Title: Drosophila melanogaster Hmu Adipocyte plasma membrane-associated protein Hemomucin [Q9VB46]

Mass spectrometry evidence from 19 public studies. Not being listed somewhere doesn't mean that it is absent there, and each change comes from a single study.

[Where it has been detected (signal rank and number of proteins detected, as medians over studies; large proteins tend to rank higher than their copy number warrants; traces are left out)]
- S2R+ cells: no. 130 of 4200 (1 study)
- trachea: no. 83 of 700 (1 study)
- prepupa: no. 460 of 6900 (1 study)
- male accessory gland: no. 240 of 1500 (1 study)
- larva: no. 660 of 5100 (2 studies, 650 to 680)
- midgut: no. 490 of 1900 (2 studies, 340 to 630)
- female reproductive tract: no. 460 of 1700 (1 study)
- head: no. 840 of 4600 (4 studies, 380 to 1400)
- flight muscle: no. 630 of 2200 (1 study)
- whole body: no. 750 of 3100 (3 studies, 620 to 810)
- embryo: no. 550 of 1600 (1 study)
- testis: no. 1400 of 5700 (1 study)

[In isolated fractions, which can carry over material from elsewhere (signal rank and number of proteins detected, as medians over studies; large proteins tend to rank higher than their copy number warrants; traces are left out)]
- S2 cells, lipid droplets: no. 160 of 4100 (1 study)
- L2-4 cells, soluble nuclear extract: no. 190 of 3800 (1 study)
- L2-4 cells, chromatin: no. 320 of 3400 (1 study)
- L2-4 cells, final pellet: no. 450 of 3300 (1 study)
- L2-4 cells, membranes: no. 510 of 3900 (1 study)

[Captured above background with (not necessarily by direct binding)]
- Golgi Mgat2-TurboID vs cytosolic V5-TurboID labeling — NeutrAvidin pull-downs of biotinylated proteins from fat body of Drosophila melanogaster larvae 6 h after wing imaginal disc ablation — 630x (n=3)
- ER BirA*G3-ER vs cytosolic V5-TurboID labeling — NeutrAvidin pull-downs of biotinylated proteins from fat body of Drosophila melanogaster larvae 6 h after wing imaginal disc ablation — 730x (n=3)
- Golgi Mgat2-TurboID vs lacZ without TurboID — NeutrAvidin pull-downs of biotinylated proteins from fat body of Drosophila melanogaster larvae 6 h after wing imaginal disc ablation — 120x (n=3)
- Golgi Mgat2-TurboID vs cytosolic V5-TurboID labeling — NeutrAvidin pull-downs of biotinylated proteins from fat body of Drosophila melanogaster larvae 0 h after wing imaginal disc ablation — 920x (n=3); this study has 4 more such comparisons
- dSTING-MiniTurbo pull-down vs EGFP control — streptavidin pull-downs of biotinylated proteins from Drosophila S2 cells — 77x (n=6)